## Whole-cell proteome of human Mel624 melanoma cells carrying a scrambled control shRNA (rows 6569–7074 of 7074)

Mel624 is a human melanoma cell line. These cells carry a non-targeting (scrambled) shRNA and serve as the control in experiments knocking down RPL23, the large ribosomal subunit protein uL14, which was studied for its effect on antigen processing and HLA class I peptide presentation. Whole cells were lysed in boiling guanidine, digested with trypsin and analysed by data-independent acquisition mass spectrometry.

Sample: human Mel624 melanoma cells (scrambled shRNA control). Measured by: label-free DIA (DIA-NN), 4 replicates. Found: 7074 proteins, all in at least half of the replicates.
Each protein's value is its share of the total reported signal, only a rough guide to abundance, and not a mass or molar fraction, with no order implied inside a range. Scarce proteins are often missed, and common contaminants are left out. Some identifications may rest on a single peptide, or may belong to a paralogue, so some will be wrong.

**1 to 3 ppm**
ABCB4 (Phosphatidylcholine translocator ABCB4); ABHD13 (Protein ABHD13); ACD (Adrenocortical dysplasia protein homolog); ACTMAP (Actin maturation protease); ACVR2A (Activin receptor type-2A); ADK (Adenosine kinase); AGFG2 (Arf-GAP domain and FG repeat-containing protein 2); AGGF1 (Angiogenic factor with G patch and FHA domains 1); AGTPBP1 (Cytosolic carboxypeptidase 1); AIDA (Axin interactor, dorsalization-associated protein); AKAP7 (A-kinase anchor protein 7 isoform gamma); ALG14 (UDP-N-acetylglucosamine transferase subunit ALG14); ANKRD10 (Ankyrin repeat domain-containing protein 10); ANKRD30A (Ankyrin repeat domain-containing protein 30A); AP4B1 (AP-4 complex subunit beta-1); ARHGAP32 (Rho GTPase-activating protein 32); ARHGEF10 (Rho guanine nucleotide exchange factor 10); ASAP2 (Arf-GAP with SH3 domain, ANK repeat and PH domain-containing protein 2).
ATG101 (Autophagy-related protein 101); ATG12 (Ubiquitin-like protein ATG12); ATXN1 (Ataxin-1); B4GALT3 (Beta-1,4-galactosyltransferase 3); BCL2 (Apoptosis regulator Bcl-2); BCL9 (B-cell CLL/lymphoma 9 protein); BIN1 (Myc box-dependent-interacting protein 1); BLOC1S2 (Biogenesis of lysosome-related organelles complex 1 subunit 2); BLTP3A (Bridge-like lipid transfer protein family member 3A); C2orf69 (Mitochondrial protein C2orf69); CACUL1 (CDK2-associated and cullin domain-containing protein 1); CALCOCO1 (Calcium-binding and coiled-coil domain-containing protein 1); CALCOCO2 (Calcium-binding and coiled-coil domain-containing protein 2); CASP4 (Caspase-4); CASP8 (Caspase-8); CCDC174 (Coiled-coil domain-containing protein 174); CCDC180 (Coiled-coil domain-containing protein 180); CCDC82 (Coiled-coil domain-containing protein 82).
CDAN1 (Codanin-1); CDC42EP3 (Cdc42 effector protein 3); CDC42SE1 (CDC42 small effector protein 1); CDKN1B (Cyclin-dependent kinase inhibitor 1B); CEBPG (CCAAT/enhancer-binding protein gamma); CEP250 (Centrosome-associated protein CEP250); CEP350 (Centrosome-associated protein 350); CHKB (Choline/ethanolamine kinase); CHURC1 (Protein Churchill); CIAO3 (Cytosolic iron-sulfur assembly component 3); CLDN12 (Claudin-12); CNDP1 (Beta-Ala-His dipeptidase); CNOT7 (CCR4-NOT transcription complex subunit 7); COA5 (Cytochrome c oxidase assembly factor 5); COL12A1 (Collagen alpha-1(XII) chain); COP1 (E3 ubiquitin-protein ligase COP1); CRLF3 (Cytokine receptor-like factor 3); CRTC2 (CREB-regulated transcription coactivator 2).
CRTC3 (CREB-regulated transcription coactivator 3); CRYBG3 (Very large A-kinase anchor protein); CTAG2 (Cancer/testis antigen 2); CYTH2 (Cytohesin-2); DCAF11 (DDB1- and CUL4-associated factor 11); DCAF15 (DDB1- and CUL4-associated factor 15); DDX60 (Probable ATP-dependent RNA helicase DDX60); DGKZ (Diacylglycerol kinase zeta); DGLUCY (D-glutamate cyclase, mitochondrial); DIPK2A (Divergent protein kinase domain 2A); DMXL1 (DmX-like protein 1); DNMBP (Dynamin-binding protein); EAPP (E2F-associated phosphoprotein); EBF3 (Transcription factor COE3); EFHD1 (EF-hand domain-containing protein D1); ELP2 (Elongator complex protein 2); EPHA3 (Ephrin type-A receptor 3); EPM2AIP1 (EPM2A-interacting protein 1).
ERCC6 (Chimeric ERCC6-PGBD3 protein); ERI3 (ERI1 exoribonuclease 3); FAAP100 (Fanconi anemia core complex-associated protein 100); FBXL4 (F-box/LRR-repeat protein 4); FCSK (L-fucose kinase); FOXO1 (Forkhead box protein O1); GAMT (Guanidinoacetate N-methyltransferase); GDA (Guanine deaminase); GLRX2 (Glutaredoxin-2, mitochondrial); GON7 (EKC/KEOPS complex subunit GON7); GORAB (RAB6-interacting golgin); GRAMD2B (GRAM domain-containing protein 2B); GSE1 (Genetic suppressor element 1); GSTM1/GSTM2/GSTM4 (Glutathione S-transferase Mu 1); HAUS3 (HAUS augmin-like complex subunit 3); HAUS8 (HAUS augmin-like complex subunit 8); HELB (DNA helicase B); HOMER3 (Homer protein homolog 3).
HOXA5 (Homeobox protein Hox-A5); HOXB7 (Homeobox protein Hox-B7); IFIT1 (Antiviral innate immune response effector IFIT1); IFT22 (Intraflagellar transport protein 22 homolog); IFT74 (Intraflagellar transport protein 74 homolog); ING3 (Inhibitor of growth protein 3); IPO8 (Importin-8); IQGAP3 (Ras GTPase-activating-like protein IQGAP3); IRAK4 (Interleukin-1 receptor-associated kinase 4); ITFG2 (KICSTOR complex protein ITFG2); JMJD1C (Probable JmjC domain-containing histone demethylation protein 2C); KDM3A (Lysine-specific demethylase 3A); KIAA0930 (Uncharacterized protein KIAA0930); KIF3A (Kinesin-like protein KIF3A); KLF16 (Krueppel-like factor 16); KLHDC4 (Kelch domain-containing protein 4); KMT5B (Histone-lysine N-methyltransferase KMT5B); LCOR (Ligand-dependent corepressor).
LRSAM1 (E3 ubiquitin-protein ligase LRSAM1); LTBR (Tumor necrosis factor receptor superfamily member 3); MADD (MAP kinase-activating death domain protein); MANBAL (Protein MANBAL); MAP4K5 (Mitogen-activated protein kinase kinase kinase kinase 5); MAP7 (Ensconsin); MEGF9 (Multiple epidermal growth factor-like domains protein 9); METTL5 (rRNA N(6)-adenosine-methyltransferase METTL5); MICA (MHC class I polypeptide-related sequence A); MITD1 (MIT domain-containing protein 1); MKRN3 (E3 ubiquitin-protein ligase makorin-3); MON2 (Protein MON2 homolog); MRI1 (Methylthioribose-1-phosphate isomerase); MSANTD3 (Myb/SANT-like DNA-binding domain-containing protein 3); MTFR2 (Mitochondrial fission regulator 2); MTSS2 (Protein MTSS 2); NAA35 (N-alpha-acetyltransferase 35, NatC auxiliary subunit); NBR1 (Next to BRCA1 gene 1 protein).
NCOA3 (Nuclear receptor coactivator 3); NCOA4 (Nuclear receptor coactivator 4); NDUFC1 (NADH dehydrogenase [ubiquinone] 1 subunit C1, mitochondrial); NME2 (Nucleoside diphosphate kinase B); OR2M4 (Olfactory receptor 2M4); ORAI3 (Protein orai-3); OTUD3 (OTU domain-containing protein 3); PAN3 (PAN2-PAN3 deadenylation complex subunit PAN3); PANX1 (Pannexin-1); PARP10 (Protein mono-ADP-ribosyltransferase PARP10); PDE3B (cGMP-inhibited 3',5'-cyclic phosphodiesterase 3B); PEX10 (Peroxisome biogenesis factor 10); PHLDA3 (Pleckstrin homology-like domain family A member 3); PI4K2B (Phosphatidylinositol 4-kinase type 2-beta); PI4KB (Phosphatidylinositol 4-kinase beta); PIGH (Phosphatidylinositol N-acetylglucosaminyltransferase subunit H); PIMREG (Protein PIMREG); PKN3 (Serine/threonine-protein kinase N3).
PLCG2/PIK3R1 (1-phosphatidylinositol 4,5-bisphosphate phosphodiesterase gamma-2); PLEKHG1 (Pleckstrin homology domain-containing family G member 1); PLPP3 (Phospholipid phosphatase 3); PPCDC (Phosphopantothenoylcysteine decarboxylase); PPP1R12B (Protein phosphatase 1 regulatory subunit 12B); PPP1R15B (Protein phosphatase 1 regulatory subunit 15B); PPP2R5B (Serine/threonine-protein phosphatase 2A 56 kDa regulatory subunit beta isoform); PREX1 (Phosphatidylinositol 3,4,5-trisphosphate-dependent Rac exchanger 1 protein); PRKAB2 (5'-AMP-activated protein kinase subunit beta-2); PRR14 (Proline-rich protein 14); PTPN3 (Tyrosine-protein phosphatase non-receptor type 3); PTPRA (Receptor-type tyrosine-protein phosphatase alpha); PXK (PX domain-containing protein kinase-like protein); R3HDM1 (R3H domain-containing protein 1); R3HDM4 (R3H domain-containing protein 4); RANBP6 (Ran-binding protein 6); RB1CC1 (RB1-inducible coiled-coil protein 1); RBSN (Rabenosyn-5).
REL (Proto-oncogene c-Rel); RGPD1/RGPD2 (RANBP2-like and GRIP domain-containing protein 1); RIPK2 (Receptor-interacting serine/threonine-protein kinase 2); RNF10 (E3 ubiquitin-protein ligase RNF10); RWDD1 (RWD domain-containing protein 1); RWDD2B (RWD domain-containing protein 2B); SAT2 (Thialysine N-epsilon-acetyltransferase); SAV1 (Protein salvador homolog 1); SAYSD1 (SAYSvFN domain-containing protein 1); SH3BP5 (SH3 domain-binding protein 5); SH3BP5L (SH3 domain-binding protein 5-like); SLC29A2 (Equilibrative nucleoside transporter 2); SLC41A3 (Solute carrier family 41 member 3); SLFN11 (Schlafen family member 11); SLIT1 (Slit homolog 1 protein); SLX4 (Structure-specific endonuclease subunit SLX4); SP4 (Transcription factor Sp4); SPC25 (Kinetochore protein Spc25).
SPRY2 (Protein sprouty homolog 2); SQLE (Squalene monooxygenase); STX11 (Syntaxin-11); SUCO (SUN domain-containing ossification factor); SUPT3H (Transcription initiation protein SPT3 homolog); SYNE3 (Nesprin-3); SYNJ1 (Synaptojanin-1); TECPR1 (Tectonin beta-propeller repeat-containing protein 1); TEPSIN (AP-4 complex accessory subunit Tepsin); TERF1 (Telomeric repeat-binding factor 1); TM2D1 (TM2 domain-containing protein 1); TMEM134 (Transmembrane protein 134); TMT1B (Thiol S-methyltransferase TMT1B); TOR2A (Torsin-2A); TP53RK (EKC/KEOPS complex subunit TP53RK); TRAF2 (TNF receptor-associated factor 2); TRAPPC11 (Trafficking protein particle complex subunit 11); TRIM37 (E3 ubiquitin-protein ligase TRIM37).
TSC1 (Hamartin); TSPY26P (Putative testis-specific Y-encoded-like protein 3); TTC33 (Tetratricopeptide repeat protein 33); TTC5 (Tetratricopeptide repeat protein 5); TUBGCP5 (Gamma-tubulin complex component 5); TUT7 (Terminal uridylyltransferase 7); UBALD1 (UBA-like domain-containing protein 1); UBE2B (Ubiquitin-conjugating enzyme E2 B); USP11 (Ubiquitin carboxyl-terminal hydrolase 11); USP34 (Ubiquitin carboxyl-terminal hydrolase 34); VCAM1/CENPF (Vascular cell adhesion protein 1); VPS13D (Intermembrane lipid transfer protein VPS13D); WDR73 (Integrator complex assembly factor WDR73); YAF2 (YY1-associated factor 2); ZBTB9 (Zinc finger and BTB domain-containing protein 9); ZC3H6 (Zinc finger CCCH domain-containing protein 6); ZFAND3 (AN1-type zinc finger protein 3); ZFTA (Zinc finger translocation-associated protein).
ZFYVE9 (Zinc finger FYVE domain-containing protein 9); ZNF143 (Zinc finger protein 143); ZNF174 (Zinc finger protein 174); ZNF3/ZNF317 (Zinc finger protein 3); ZNF335 (Zinc finger protein 335); ZNF532 (Zinc finger protein 532); ZNF584 (Zinc finger protein 584); ZNF597 (Zinc finger protein 597); ZNF664 (Zinc finger protein 664); ZNF691 (Zinc finger protein 691).

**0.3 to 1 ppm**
ABL1 (Tyrosine-protein kinase ABL1); ABRACL (Costars family protein ABRACL); ACAD11 (Acyl-CoA dehydrogenase family member 11); ADAMTS1 (A disintegrin and metalloproteinase with thrombospondin motifs 1); ADIPOR2 (Adiponectin receptor protein 2); APBA3 (Amyloid-beta A4 precursor protein-binding family A member 3); ARHGAP12 (Rho GTPase-activating protein 12); ARL6 (ADP-ribosylation factor-like protein 6); ASMTL (Probable bifunctional dTTP/UTP pyrophosphatase/methyltransferase protein); ATG16L1 (Autophagy-related protein 16-1); AZGP1 (Zinc-alpha-2-glycoprotein); BCAS1 (Breast carcinoma-amplified sequence 1); BCL9L (B-cell CLL/lymphoma 9-like protein); BLTP1 (Bridge-like lipid transfer protein family member 1); BMAL1 (Basic helix-loop-helix ARNT-like protein 1); C11orf24 (Uncharacterized protein C11orf24); C17orf75 (Protein Njmu-R1); C2 (Complement C2); CARNMT1 (Carnosine N-methyltransferase); CBARP (Voltage-dependent calcium channel beta subunit-associated regulatory protein); CCDC117 (Coiled-coil domain-containing protein 117).
CCDC144CP (Putative coiled-coil domain-containing protein 144C); CCDC28A (Coiled-coil domain-containing protein 28A); CCN1 (CCN family member 1); CCP110 (Centriolar coiled-coil protein of 110 kDa); CDKN2B (Cyclin-dependent kinase 4 inhibitor B); CEP85 (Centrosomal protein of 85 kDa); CKAP2L (Cytoskeleton-associated protein 2-like); CKM/CKB (Creatine kinase M-type); CNBD2 (Cyclic nucleotide-binding domain-containing protein 2); COBLL1 (Cordon-bleu protein-like 1); COMMD7 (COMM domain-containing protein 7); CPM (Carboxypeptidase M); CT55 (Cancer/testis antigen 55); DAB2IP/RASAL2 (Disabled homolog 2-interacting protein); DALRD3 (DALR anticodon-binding domain-containing protein 3); DCAF10 (DDB1- and CUL4-associated factor 10); DCAF5 (DDB1- and CUL4-associated factor 5); DIP2C (Disco-interacting protein 2 homolog C); DKK1 (Dickkopf-related protein 1); DUSP10 (Dual specificity protein phosphatase 10); E2F4 (Transcription factor E2F4).
EGFL7 (Epidermal growth factor-like protein 7); EID1 (EP300-interacting inhibitor of differentiation 1); ENTR1 (Endosome-associated-trafficking regulator 1); EPC1 (Enhancer of polycomb homolog 1); ERBB3 (Receptor tyrosine-protein kinase erbB-3); ESCO1 (N-acetyltransferase ESCO1); ETNK1 (Ethanolamine kinase 1); EYA4 (Protein phosphatase EYA4); FAM117B (Protein FAM117B); FAM120C (Constitutive coactivator of PPAR-gamma-like protein 2); FAM193A (Protein FAM193A); FAM241A (Uncharacterized protein FAM241A); FAM83D (Protein FAM83D); FAT1 (Protocadherin Fat 1); FBXO22 (F-box only protein 22); FCHSD2 (F-BAR and double SH3 domains protein 2); GABRA5 (Gamma-aminobutyric acid receptor subunit alpha-5); GAS1 (Growth arrest-specific protein 1); GDPD5 (Glycerophosphodiester phosphodiesterase domain-containing protein 5); GET4 (Golgi to ER traffic protein 4 homolog); GIGYF1 (GRB10-interacting GYF protein 1).
GIPC2 (PDZ domain-containing protein GIPC2); GLMN (Glomulin); GLTP (Glycolipid transfer protein); GNB1L (Guanine nucleotide-binding protein subunit beta-like protein 1); GSKIP (GSK3B-interacting protein); GSTCD (Glutathione S-transferase C-terminal domain-containing protein); HAPSTR1 (HUWE1-associated protein modifying stress responses 1); HEATR5A (HEAT repeat-containing protein 5A); HEATR6 (HEAT repeat-containing protein 6); HERC4 (Probable E3 ubiquitin-protein ligase HERC4); HIVEP1 (Zinc finger protein 40); HOXD4 (Homeobox protein Hox-D4); HSF2 (Heat shock factor protein 2); HSPBAP1 (HSPB1-associated protein 1); HTRA1 (Serine protease HTRA1); IFRD1 (Interferon-related developmental regulator 1); IL17RA (Interleukin-17 receptor A); INAFM2 (Putative transmembrane protein INAFM2); IQSEC1 (IQ motif and SEC7 domain-containing protein 1); IRAK1 (Interleukin-1 receptor-associated kinase 1); ISG15 (Ubiquitin-like protein ISG15).
ITGA4 (Integrin alpha-4); ITGB1BP1 (Integrin beta-1-binding protein 1); KALRN/TRIO (Kalirin); KCTD10 (BTB/POZ domain-containing adapter for CUL3-mediated RhoA degradation protein 3); KDM6B (Lysine-specific demethylase 6B); KIF21B/KIF7/KIF21A (Kinesin-like protein KIF21B); KLHDC3 (Kelch domain-containing protein 3); LAMA5 (Laminin subunit alpha-5); LAMTOR4 (Ragulator complex protein LAMTOR4); LARGE1 (Xylosyl- and glucuronyltransferase LARGE1); MAP3K1 (Mitogen-activated protein kinase kinase kinase 1); MAP3K20 (Mitogen-activated protein kinase kinase kinase 20); METTL18 (Histidine protein methyltransferase 1 homolog); MICALL2/MICALL1 (MICAL-like protein 2); MKRN1 (E3 ubiquitin-protein ligase makorin-1); MMS22L (Protein MMS22-like); MND1 (Meiotic nuclear division protein 1 homolog); MZT2A (Mitotic-spindle organizing protein 2A); NAA11 (N-alpha-acetyltransferase 11); NAV3 (Neuron navigator 3); NBEAL1 (Neurobeachin-like protein 1).
NHSL3 (NHS-like protein 3); NIBAN1 (Protein Niban 1); NPRL3 (GATOR1 complex protein NPRL3); NTAN1 (Protein N-terminal asparagine amidohydrolase); NUDT2 (Bis(5'-nucleosyl)-tetraphosphatase [asymmetrical]); OFD1 (Centriole and centriolar satellite protein OFD1); OXR1 (Oxidation resistance protein 1); PDE8B (High affinity cAMP-specific and IBMX-insensitive 3',5'-cyclic phosphodiesterase 8B); PHF20 (PHD finger protein 20); PIK3CA (Phosphatidylinositol 4,5-bisphosphate 3-kinase catalytic subunit alpha isoform); PIK3CB (Phosphatidylinositol 4,5-bisphosphate 3-kinase catalytic subunit beta isoform); PIK3CD (Phosphatidylinositol 4,5-bisphosphate 3-kinase catalytic subunit delta isoform); PITPNM1 (Membrane-associated phosphatidylinositol transfer protein 1); PJA2 (E3 ubiquitin-protein ligase Praja-2); PLEKHA3 (Pleckstrin homology domain-containing family A member 3); PLIN2 (Perilipin-2); PLSCR3 (Phospholipid scramblase 3); PLXNB1 (Plexin-B1); POLM (DNA-directed DNA/RNA polymerase mu); PPIAL4A (Peptidyl-prolyl cis-trans isomerase A-like 4A); PPP1R26 (Protein phosphatase 1 regulatory subunit 26).
PRPF39 (Pre-mRNA-processing factor 39); R3HCC1L (Coiled-coil domain-containing protein R3HCC1L); RAD54L2 (Helicase ARIP4); RAD9A (Cell cycle checkpoint control protein RAD9A); RASSF4 (Ras association domain-containing protein 4); RBAK (RB-associated KRAB zinc finger protein); RBIS (Ribosomal biogenesis factor); RBL2 (Retinoblastoma-like protein 2); RBM24/RBM38 (RNA-binding protein 24); RBM47 (RNA-binding protein 47); RCHY1 (RING finger and CHY zinc finger domain-containing protein 1); RECK (Reversion-inducing cysteine-rich protein with Kazal motifs); REST (RE1-silencing transcription factor); RFX7 (DNA-binding protein RFX7); RIOK3 (Serine/threonine-protein kinase RIO3); RNF138 (E3 ubiquitin-protein ligase RNF138); RNF146 (E3 ubiquitin-protein ligase RNF146); RNF34 (E3 ubiquitin-protein ligase RNF34); RRN3 (RNA polymerase I-specific transcription initiation factor RRN3); RTEL1 (Regulator of telomere elongation helicase 1); RTN1 (Reticulon-1).
RTP4 (Receptor-transporting protein 4); RWDD3 (RWD domain-containing protein 3); RXRG (Retinoic acid receptor RXR-gamma); S100B (Protein S100-B); SAPCD2 (Suppressor APC domain-containing protein 2); SCAI (Protein SCAI); SCNM1 (Sodium channel modifier 1); SCRN3 (Secernin-3); SEM1 (26S proteasome complex subunit SEM1); SEMA3B (Semaphorin-3B); SEPTIN5 (Septin-5); SESN2 (Sestrin-2); SH2B3 (SH2B adapter protein 3); SH3PXD2A (SH3 and PX domain-containing protein 2A); SHC4 (SHC-transforming protein 4); SKIL (Ski-like protein); SLC35D2 (Nucleotide sugar transporter SLC35D2); SLC35F2 (Solute carrier family 35 member F2); SLC47A2 (Multidrug and toxin extrusion protein 2); SMARCAL1 (SWI/SNF-related matrix-associated actin-dependent regulator of chromatin subfamily A-like protein 1); SMG6 (Telomerase-binding protein EST1A).
SNAPC3 (snRNA-activating protein complex subunit 3); SORBS3 (Vinexin); SOX5 (Transcription factor SOX-5); SRGAP1 (SLIT-ROBO Rho GTPase-activating protein 1); SRR (Serine racemase); SUGCT (Succinyl-CoA:glutarate CoA-transferase); SURF2 (Surfeit locus protein 2); SYTL4 (Synaptotagmin-like protein 4); TAB3 (TGF-beta-activated kinase 1 and MAP3K7-binding protein 3); TANGO6 (Transport and Golgi organization protein 6 homolog); TATDN2 (3'-5' RNA nuclease TATDN2); TCEAL1 (Transcription elongation factor A protein-like 1); TCEANC2 (Transcription elongation factor A N-terminal and central domain-containing protein 2); TESK2 (Dual specificity testis-specific protein kinase 2); THAP10 (THAP domain-containing protein 10); TICAM1 (TIR domain-containing adapter molecule 1); TICRR (Treslin); TMEM131L (Transmembrane protein 131-like); TMEM185B (Transmembrane protein 185B); TPST1 (Protein-tyrosine sulfotransferase 1); TRAF6 (TNF receptor-associated factor 6).
TRMT10A (tRNA methyltransferase 10 homolog A); TRMT13 (tRNA:m(4)X modification enzyme TRM13 homolog); TRNAU1AP (tRNA selenocysteine 1-associated protein 1); TRPS1 (Zinc finger transcription factor Trps1); TSEN54 (tRNA-splicing endonuclease subunit Sen54); TSPAN9 (Tetraspanin-9); UBN2 (Ubinuclein-2); UEVLD (Ubiquitin-conjugating enzyme E2 variant 3); USP12/USP46 (Ubiquitin carboxyl-terminal hydrolase 12); WDR20 (WD repeat-containing protein 20); WDR41 (WD repeat-containing protein 41); WDR62 (WD repeat-containing protein 62); WDR7 (WD repeat-containing protein 7); WRN (Bifunctional 3'-5' exonuclease/ATP-dependent helicase WRN); YBEY (Endoribonuclease YbeY); ZDHHC4 (Palmitoyltransferase ZDHHC4); ZFAND1 (AN1-type zinc finger protein 1); ZFP62 (Zinc finger protein 62 homolog); ZFYVE21 (Zinc finger FYVE domain-containing protein 21); ZNF12/ZFP2 (Zinc finger protein 12); ZNF131 (Zinc finger protein 131).
ZNF141/ZNF718/ZNF681 (Zinc finger protein 141); ZNF219 (Zinc finger protein 219); ZNF264/ZNF460/ZNF805 (Zinc finger protein 264); ZNF329 (Zinc finger protein 329); ZNF331 (Zinc finger protein 331); ZNF419 (Zinc finger protein 419); ZNF446 (Zinc finger protein 446); ZNF480/ZNF624 (Zinc finger protein 480); ZNF555 (Zinc finger protein 555); ZNF583 (Zinc finger protein 583); ZNF618 (Zinc finger protein 618); ZNF696 (Zinc finger protein 696); ZNF714 (Zinc finger protein 714); ZNF91/ZNF791 (Zinc finger protein 91); ZNHIT3 (Zinc finger HIT domain-containing protein 3); ZRSR2 (U2 small nuclear ribonucleoprotein auxiliary factor 35 kDa subunit-related protein 2).

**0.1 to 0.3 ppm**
ADCK1 (AarF domain-containing protein kinase 1); AIF1L (Allograft inflammatory factor 1-like); AMOTL2 (Angiomotin-like protein 2); ANKRD50 (Ankyrin repeat domain-containing protein 50); ATG4B (Cysteine protease ATG4B); BAHD1 (Bromo adjacent homology domain-containing 1 protein); BIRC2 (Baculoviral IAP repeat-containing protein 2); CEMIP (Cell migration-inducing and hyaluronan-binding protein); CFAP36 (Cilia- and flagella-associated protein 36); CNOT8 (CCR4-NOT transcription complex subunit 8); COQ10A/COQ10B (Coenzyme Q-binding protein COQ10 homolog A, mitochondrial); CSPP1 (Centrosome and spindle pole-associated protein 1); DYNC2I1 (Cytoplasmic dynein 2 intermediate chain 1); FABP3 (Fatty acid-binding protein, heart); FAM118A (Protein FAM118A); FBXL15 (F-box/LRR-repeat protein 15); FEZ2 (Fasciculation and elongation protein zeta-2); FOXN2 (Forkhead box protein N2); FRS2 (Fibroblast growth factor receptor substrate 2); FSD1 (Fibronectin type III and SPRY domain-containing protein 1); HAUS1 (HAUS augmin-like complex subunit 1); KLHL29 (Kelch-like protein 29); LRIG2 (Leucine-rich repeats and immunoglobulin-like domains protein 2); LRRC41 (Leucine-rich repeat-containing protein 41); MCM9 (DNA helicase MCM9); MTMR3 (Phosphatidylinositol-3,5-bisphosphate 3-phosphatase MTMR3); NAF1 (H/ACA ribonucleoprotein complex non-core subunit NAF1).
NOPCHAP1 (NOP protein chaperone 1); PHACTR2 (Phosphatase and actin regulator 2); PKIA (cAMP-dependent protein kinase inhibitor alpha); PLCD1 (1-phosphatidylinositol 4,5-bisphosphate phosphodiesterase delta-1); RUFY2 (RUN and FYVE domain-containing protein 2); SCRN2 (Secernin-2); SKIDA1 (SKI/DACH domain-containing protein 1); SNAPC1 (snRNA-activating protein complex subunit 1); SPIN2A/SPIN2B (Spindlin-2A); UBE2G1 (Ubiquitin-conjugating enzyme E2 G1); YAE1 (Protein YAE1 homolog); ZFP90 (Zinc finger protein 90 homolog); ZFX (Zinc finger X-chromosomal protein); ZNF70 (Zinc finger protein 70).

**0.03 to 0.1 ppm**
ABTB2 (Ankyrin repeat and BTB/POZ domain-containing protein 2); CHUK (Inhibitor of nuclear factor kappa-B kinase subunit alpha); GGNBP2 (Gametogenetin-binding protein 2); HLCS (Biotin--protein ligase); JMJD4 (2-oxoglutarate and iron-dependent oxygenase JMJD4); LCMT2 (tRNA wybutosine-synthesizing protein 4); NOS1AP (Carboxyl-terminal PDZ ligand of neuronal nitric oxide synthase protein); PRMT7 (Protein arginine N-methyltransferase 7); PTER (N-acetyltaurine hydrolase); STRIP2 (Striatin-interacting protein 2); VCY (Testis-specific basic protein Y 1); ZFP36L1 (mRNA decay activator protein ZFP36L1).

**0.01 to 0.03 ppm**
STOML1 (Stomatin-like protein 1).